Arabidopsis thaliana MBD2 Methyl-CpG-binding domain-containing protein 2

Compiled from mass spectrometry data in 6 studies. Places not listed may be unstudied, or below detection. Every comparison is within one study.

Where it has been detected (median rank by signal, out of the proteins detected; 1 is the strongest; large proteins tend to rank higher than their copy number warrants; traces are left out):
- whole plant; no. 3800 of 10000 (1 study)
- seedling; no. 3500 of 5800 (1 study)
- seed; no. 5000 of 7800 (1 study)

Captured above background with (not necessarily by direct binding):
- GBPL3-TurboID-3HA pull-down vs wild-type control pull-down — streptavidin pull-downs from biotin-treated 7-day-old Arabidopsis thaliana seedlings — quantified only in GBPL3 bait (n=2)
- histone H2B-TurboID pull-down vs nuclear TurboID-YFP control — biotin-labelled streptavidin pull-downs from transgenic Arabidopsis thaliana seedlings expressing nuclear TurboID-YFP — 3.8-fold (n=3)
- CHR4 pull-down vs YFP alone — GFP-trap pull-downs from nuclei of Arabidopsis thaliana shoot tissue — 11-fold (n=3)